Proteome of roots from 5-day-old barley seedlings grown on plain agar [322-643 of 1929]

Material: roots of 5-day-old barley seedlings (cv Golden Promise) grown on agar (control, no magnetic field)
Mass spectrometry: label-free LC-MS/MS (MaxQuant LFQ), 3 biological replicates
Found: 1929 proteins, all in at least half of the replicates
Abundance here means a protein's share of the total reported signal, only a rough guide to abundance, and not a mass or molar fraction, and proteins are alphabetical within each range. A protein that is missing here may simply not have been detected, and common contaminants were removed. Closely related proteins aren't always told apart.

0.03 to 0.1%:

| gene or accession | protein name |
| --- | --- |
| A0A287E5I8 | Uncharacterized protein |
| A0A287E9D1 | Uncharacterized protein |
| A0A287EC76 | Cellulose synthase |
| A0A287EF32 | Peptidyl-prolyl cis-trans isomerase |
| A0A287EFV7 | Uncharacterized protein |
| A0A287EG58 | Methionine S-methyltransferase |
| A0A287EJH0 | Glucose-6-phosphate isomerase |
| A0A287EUT1 | Uncharacterized protein |
| A0A287EUU8 | Uncharacterized protein |
| A0A287EWL1 | Uncharacterized protein |
| A0A287EYB0 | Uncharacterized protein |
| A0A287F6G3 | Uncharacterized protein |
| A0A287FCC2 | Uncharacterized protein |
| A0A287FRR3 | Uncharacterized protein |
| A0A287FX66 | Uncharacterized protein |
| A0A287FZ34 | Guanosine nucleotide diphosphate dissociation inhibitor |
| A0A287G758 | Delta-1-pyrroline-5-carboxylate synthase |
| A0A287GCS1 | Uncharacterized protein |
| A0A287GK38 | Uncharacterized protein |
| A0A287GMY1 | Eukaryotic translation initiation factor 3 subunit D |
| A0A287GSJ3 | Uncharacterized protein |
| A0A287GTZ8 | Uncharacterized protein |
| A0A287GXW4 | Uncharacterized protein |
| A0A287H1L2 | Uncharacterized protein |
| A0A287H5I6 | Uncharacterized protein |
| A0A287HC63 | Uncharacterized protein |
| A0A287HDC7 | Uncharacterized protein |
| A0A287HDG4 | Uncharacterized protein |
| A0A287HJJ5 | Uncharacterized protein |
| A0A287HT04 | Pyruvate kinase |
| A0A287HUJ1 | Uncharacterized protein |
| A0A287HZQ9 | Malic enzyme |
| A0A287IBX2 | Uncharacterized protein |
| A0A287IF50 | Uncharacterized protein |
| A0A287IRS6 | Uncharacterized protein |
| A0A287ISC6 | Uncharacterized protein |
| A0A287IZ51 | Uncharacterized protein |
| A0A287JDZ7 | Uncharacterized protein |
| A0A287JEF8 | Adenosylhomocysteinase |
| A0A287JJM0 | Uncharacterized protein |
| A0A287JL06 | Sulfotransferase |
| A0A287JPX0 | Uncharacterized protein |
| A0A287K0K5 | Eukaryotic translation initiation factor 3 subunit A |
| A0A287KHA5 | Uncharacterized protein |
| A0A287KQT4 | Importin subunit alpha |
| A0A287KRQ9 | Uncharacterized protein |
| A0A287KSV7 | Uncharacterized protein |
| A0A287KUM9 | Coatomer subunit beta |
| A0A287L8J4 | Pyruvate kinase |
| A0A287LAF9 | Peroxiredoxin |
| A0A287LHF7 | Uncharacterized protein |
| A0A287LLI6 | Uncharacterized protein |
| A0A287LY46 | Uncharacterized protein |
| A0A287M5E0 | Fructose-bisphosphate aldolase |
| A0A287MCU7 | Uncharacterized protein |
| A0A287MLZ9 | Uncharacterized protein |
| A0A287MTX3 | Histone H2A |
| A0A287MUK5 | Uncharacterized protein |
| A0A287N1U5 | Lipoxygenase |
| A0A287N6K9 | Uncharacterized protein |
| A0A287N846 | Uncharacterized protein |
| A0A287NA61 | Uncharacterized protein |
| A0A287NN26 | Alanine--tRNA ligase |
| A0A287NT27 | Uncharacterized protein |
| A0A287P2M4 | Uncharacterized protein |
| A0A287P6Q4 | Uncharacterized protein |
| A0A287P7B3 | Uncharacterized protein |
| A0A287PCJ8 | V-type proton ATPase subunit a |
| A0A287PRK3 | Uncharacterized protein |
| A0A287PSF7 | Uncharacterized protein |
| A0A287PZJ8 | Uncharacterized protein |
| A0A287Q8N1 | Uncharacterized protein |
| A0A287QRQ2 | Uncharacterized protein |
| A0A287QYS2 | Uncharacterized protein |
| A0A287R331 | Uncharacterized protein |
| A0A287R7K7 | Uncharacterized protein |
| A0A287RBR8 | Uncharacterized protein |
| A0A287RL17 | Uncharacterized protein |
| A0A287RPB1 | Glucose-6-phosphate isomerase |
| A0A287RUW1 | Proteasome subunit beta |
| A0A287RUX2 | Uncharacterized protein |
| A0A287RXT6 | Proteasome subunit beta type |
| A0A287S239 | Proteasome subunit alpha type |
| A0A287S876 | Uncharacterized protein |
| A0A287SCG7 | Beta-glucosidase |
| A0A287SJY8 | Uncharacterized protein |
| A0A287SM00 | Lysine--tRNA ligase |
| A0A287SNR6 | RNA helicase |
| A0A287SR97 | Uncharacterized protein |
| A0A287SRZ2 | Dihydrolipoamide acetyltransferase component of pyruvate dehydrogenase complex |
| A0A287SSS3 | Uncharacterized protein |
| A0A287SV50 | Uncharacterized protein |
| A0A287SXS8 | Patatin |
| A0A287T069 | Uncharacterized protein |
| A0A287T3M0 | Uncharacterized protein |
| A0A287T4Z0 | Uncharacterized protein |
| A0A287TDV8 | Uncharacterized protein |
| A0A287TGY1 | Uncharacterized protein |
| A0A287U3J5 | Isocitrate dehydrogenase |
| A0A287U5M5 | Uncharacterized protein |
| A0A287U7I2 | Uncharacterized protein |
| A0A287U7L4 | Uncharacterized protein |
| A0A287UF91 | Uncharacterized protein |
| A0A287US61 | Pyruvate dehydrogenase E1 component subunit alpha |
| A0A287US88 | Uncharacterized protein |
| A0A287UVR8 | Uncharacterized protein |
| A0A287UX20 | Uncharacterized protein |
| A0A287UX79 | Uncharacterized protein |
| A0A287UY56 | Uncharacterized protein |
| A0A287UZC3 | Eukaryotic translation initiation factor 3 subunit G |
| A0A287V2I9 | Uncharacterized protein |
| A0A287V4Y4 | Uncharacterized protein |
| A0A287V521 | Uncharacterized protein |
| A0A287V6Y4 | Uncharacterized protein |
| A0A287V7T6 | Uncharacterized protein |
| A0A287VBD4 | Uncharacterized protein |
| A0A287VCQ0 | Acetyltransferase component of pyruvate dehydrogenase complex |
| A0A287VEX0 | Uncharacterized protein |
| A0A287VHY2 | Acid phosphatase |
| A0A287VIJ0 | Peroxidase |
| A0A287VMY8 | Uncharacterized protein |
| A0A287VZT5 | 3-oxoacyl-[acyl-carrier-protein] synthase |
| A0A287WF55 | Uncharacterized protein |
| A0A287WK03 | Uncharacterized protein |
| A0A287X7T1 | Uncharacterized protein |
| A0A287XCN1 | Peroxiredoxin |
| A0A287XPX3 | Uncharacterized protein |
| A0A287XRG5 | Peroxidase |
| A0A287Y1R0 | Catalase |
| A0A2R9J7Q3 | Uncharacterized protein |
| F2CPW8 | Predicted protein |
| F2CQ37 | V-type proton ATPase subunit H |
| F2CQF7 | Predicted protein |
| F2CRB4 | Eukaryotic translation initiation factor 3 subunit I |
| F2CRU1 | Predicted protein |
| F2CS01 | Eukaryotic translation initiation factor 3 subunit B |
| F2CS48 | Predicted protein |
| F2CSW4 | Proteasome subunit alpha type |
| F2CTL9 | Peroxidase |
| F2CU04 | Predicted protein |
| F2CUT7 | Predicted protein |
| F2CVI3 | inorganic diphosphatase |
| F2CVN1 | Predicted protein |
| F2CZ65 | Predicted protein |
| F2D074 | Predicted protein |
| F2D101 | Ribosomal protein L19 |
| F2D1W8 | Delta24(25)-sterol reductase |
| F2D2H6 | Alpha-glucosidase |
| F2D3J2 | Ribulose bisphosphate carboxylase small chain |
| F2D4N5 | 4-hydroxy-7-methoxy-3-oxo-3,4-dihydro-2H-1,4-benzoxazin-2-yl glucosidebeta-D-glucosidase |
| F2D4W1 | Peptidyl-prolyl cis-trans isomerase |
| F2D5G5 | Predicted protein |
| F2D643 | Predicted protein |
| F2D6C1 | alanine--glyoxylate transaminase |
| F2D6E9 | Predicted protein |
| F2D6X8 | cinnamyl-alcohol dehydrogenase |
| F2D779 | Methyltransferase |
| F2D829 | Uncharacterized protein |
| F2D894 | Proteasome subunit alpha type |
| F2D8E6 | Predicted protein |
| F2DC74 | Predicted protein |
| F2DCK8 | 60S ribosomal protein L36 |
| F2DDM9 | dihydropyrimidine dehydrogenase (NADP(+)) |
| F2DE60 | Predicted protein |
| F2DFQ8 | 40S ribosomal protein S3a |
| F2DHC4 | Predicted protein |
| F2DIT7 | Predicted protein |
| F2DK78 | Peroxidase |
| F2DKR6 | Predicted protein |
| F2DLC2 | Proteasome subunit alpha type |
| F2DQ10 | 26S proteasome non-ATPase regulatory subunit 2 homolog |
| F2DRB7 | Peroxidase |
| F2DST8 | Predicted protein |
| F2DTT4 | 2-Cys peroxiredoxin BAS1, chloroplastic |
| F2DUJ6 | Ubiquitin receptor RAD23 |
| F2DVI5 | aspartate--tRNA ligase |
| F2DY57 | phosphopyruvate hydratase |
| F2DYI6 | chitinase |
| F2DZ99 | Germin-like protein |
| F2E048 | Prohibitin |
| F2E0N6 | NAD(P)H dehydrogenase (quinone) |
| F2E2D8 | Predicted protein |
| F2E2W5 | tricin synthase |
| F2E542 | Predicted protein |
| F2E724 | Protein SGT1 homolog |
| F2E7Z5 | Germin-like protein |
| F2EIB4 | Predicted protein |
| F2ELK4 | GrpE protein homolog |
| LOC123397978 | Predicted protein |
| LOC123409810 | Peroxidase |
| LOC123410078 | Eukaryotic translation initiation factor 4C |
| LOC123412380 | Delta-aminolevulinic acid dehydratase |
| LOC123414974 | Predicted protein |
| LOC123435981 | Mitochondrial carnitine/acylcarnitine carrier-like protein |
| LOC123445477 | Uncharacterized protein |
| LOC123445656 | Predicted protein |
| LOC123450242 | Xyloglucan endotransglucosylase/hydrolase |
| M0UFA2 | 60S ribosomal protein L18 |
| M0UG18 | Citrate synthase |
| M0UKN4 | NADH-cytochrome b5 reductase |
| M0UVN4 | Uncharacterized protein |
| M0UW32 | Uncharacterized protein |
| M0UX47 | Uncharacterized protein |
| M0V098 | Apyrase |
| M0V0J0 | Aspartate aminotransferase |
| M0VS36 | Eukaryotic translation initiation factor 3 subunit L |
| M0W2V6 | Uncharacterized protein |
| M0WJV7 | Uncharacterized protein |
| M0WQ79 | glycerophosphodiester phosphodiesterase |
| M0WVM2 | Uncharacterized protein |
| M0X1Z2 | Uncharacterized protein |
| M0X690 | T-complex protein 1 subunit gamma |
| M0XHQ5 | Uncharacterized protein |
| M0XNN4 | Adenylyl cyclase-associated protein |
| M0XTF9 | Uncharacterized protein |
| M0XXL9 | Pyruvate kinase |
| M0XYS5 | Coatomer subunit delta |
| M0Y182 | Uncharacterized protein |
| M0Y2T3 | Uncharacterized protein |
| M0Y3W8 | Peroxidase |
| M0Y7A7 | Uncharacterized protein |
| M0Y8M6 | Uncharacterized protein |
| M0YIZ9 | Uncharacterized protein |
| M0YMY2 | UDP-glucose 6-dehydrogenase |
| M0YN00 | Peptidylprolyl isomerase |
| M0YUL2 | Uncharacterized protein |
| M0YVZ4 | Uncharacterized protein |
| M0Z0Z6 | Uncharacterized protein |
| M0Z292 | Uncharacterized protein |
| M0Z5T8 | Uncharacterized protein |
| M0Z6C2 | malate dehydrogenase |
| M0Z978 | Uncharacterized protein |
| M0ZA58 | Uncharacterized protein |
| nad9_2 | NADH dehydrogenase [ubiquinone] iron-sulfur protein 3 |
| psbD | Photosystem II D2 protein |
| PURA | Adenylosuccinate synthetase, chloroplastic |
| Q9XEI3 | Beta-D-glucan exohydrolase isoenzyme ExoI |
| tub6 | Tubulin beta chain |

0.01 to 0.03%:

| id | description |
| --- | --- |
| A0A1C9ZP01 | NADH dehydrogenase [ubiquinone] iron-sulfur protein 2 |
| A0A287DVN5 | Uncharacterized protein |
| A0A287F0B7 | Proteasome subunit beta type |
| A0A287GAU2 | Uncharacterized protein |
| A0A287GW56 | Pyruvate dehydrogenase E1 component subunit alpha |
| A0A287H480 | Uncharacterized protein |
| A0A287HGA5 | Uncharacterized protein |
| A0A287HQG7 | Succinate--CoA ligase |
| A0A287HQI0 | Uncharacterized protein |
| A0A287HRQ3 | Uncharacterized protein |
| A0A287I9V4 | Uncharacterized protein |
| A0A287J4N7 | Uncharacterized protein |
| A0A287J8S5 | Aminomethyltransferase |
| A0A287J912 | ABC-type xenobiotic transporter |
| A0A287JL94 | Superoxide dismutase |
| A0A287K7K8 | Uncharacterized protein |
| A0A287KS58 | Peroxidase |
| A0A287L026 | Uncharacterized protein |
| A0A287LG02 | Uncharacterized protein |
| A0A287LT80 | Uncharacterized protein |
| A0A287MAN6 | Uncharacterized protein |
| A0A287MB57 | Obg-like ATPase 1 |
| A0A287MZX6 | Uncharacterized protein |
| A0A287NYX4 | Uncharacterized protein |
| A0A287PE35 | Coatomer subunit gamma |
| A0A287Q7M1 | Malate dehydrogenase |
| A0A287RGR7 | Uncharacterized protein |
| A0A287RRS2 | Eukaryotic translation initiation factor 3 subunit E |
| A0A287SMF7 | Uncharacterized protein |
| A0A287SUV6 | Uncharacterized protein |
| A0A287T3T5 | Uncharacterized protein |
| A0A287T8A9 | Carboxypeptidase |
| A0A287UFC3 | Uncharacterized protein |
| A0A287UL30 | Uncharacterized protein |
| A0A287UTQ8 | Alpha-amylase |
| A0A287VTF7 | Ribonucleoside-diphosphate reductase |
| A0A287WNG9 | Superoxide dismutase |
| A0A287WP26 | Uncharacterized protein |
| A0A287WRG3 | 60S ribosomal protein L13 |
| A0A287WS67 | Uncharacterized protein |
| A0A287WXL5 | Uncharacterized protein |
| A0A287X085 | Uncharacterized protein |
| F2CRG8 | NADH:ubiquinone reductase (non-electrogenic) |
| F2CRK1 | 33 kDa subunit of oxygen evolving system of photosystem II |
| F2CRM6 | Predicted protein |
| F2CUA7 | hydroxycinnamoyl-CoA:5-hydroxyanthranilate N-hydroxycinnamoyltransferase |
| F2CUJ6 | Predicted protein |
| F2CWV0 | Ribosomal protein L15 |
| F2D043 | Predicted protein |
| F2D0E0 | Glucose-6-phosphate 1-epimerase |
| F2D121 | 26S proteasome regulatory subunit 6B homolog |
| F2D663 | Predicted protein |
| F2D6R8 | Fructose-bisphosphate aldolase |
| F2DB07 | Protein groES |
| F2DC47 | Glutamate decarboxylase |
| F2DI93 | Predicted protein |
| F2DYD4 | Predicted protein |
| F2E797 | ATP citrate synthase |
| F2E8P3 | adenylate kinase |
| F2EAU8 | Predicted protein |
| F2EBF8 | Predicted protein |
| LOC123402334 | Predicted protein |
| LOC123406977 | Dolichyl-diphosphooligosaccharide--protein glycosyltransferase 48 kDa subunit |
| LOC123409958 | Peroxidase |
| LOC123428006 | Predicted protein |
| LOC123428052 | UDP-arabinopyranose mutase |
| LOC123444818 | Uricase |
| M0UM98 | Uncharacterized protein |
| M0UUA7 | Uncharacterized protein |
| M0UZ78 | 20 kDa chaperonin, chloroplastic |
| M0VT27 | Peptidylprolyl isomerase |
| M0VWF0 | NADH dehydrogenase [ubiquinone] flavoprotein 1, mitochondrial |
| M0WK44 | Peptidyl-prolyl cis-trans isomerase |
| M0X743 | Cytochrome b-c1 complex subunit 7 |
| M0XLI5 | Uncharacterized protein |
| M0XN08 | Mitochondrial Rho GTPase |
| M0XW33 | Uncharacterized protein |
| M0Y0Y4 | Uncharacterized protein |
| M0Y8I0 | Uncharacterized protein |
| M0YLV9 | Argininosuccinate lyase |
| M0Z110 | Uncharacterized protein |
| M0Z810 | Peroxidase |
| PR-17d | PR17d |
| psbB | Photosystem II CP47 reaction center protein |